Title: Proteasome subunit alpha type (VIT_18s0001g12760), Vitis vinifera

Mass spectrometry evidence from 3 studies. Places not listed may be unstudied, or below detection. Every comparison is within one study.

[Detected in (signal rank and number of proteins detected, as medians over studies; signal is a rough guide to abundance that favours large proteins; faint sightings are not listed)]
- berry skin | no. 270 of 1000 (1 study)
- young leaf (Vitis vinifera with Grapevine red blotch virus) | no. 550 of 2400 (1 study)
- berry skin (Vitis vinifera with Vitis berlandieri with Vitis riparia) | no. 370 of 1000 (1 study)
- young leaf | no. 580 of 2400 (1 study)
- berry skin (Vitis vinifera with Vitis labrusca) | no. 350 of 820 (1 study)
- leaf petiole | no. 850 of 3900 (1 study)
- leaf (Vitis vinifera with Grapevine red blotch virus) | no. 740 of 3000 (1 study)
- berry mesocarp | no. 520 of 1400 (1 study)
- leaf | no. 800 of 2900 (1 study)
- leaf petiole (Vitis vinifera with Grapevine red blotch virus) | no. 1000 of 4000 (1 study)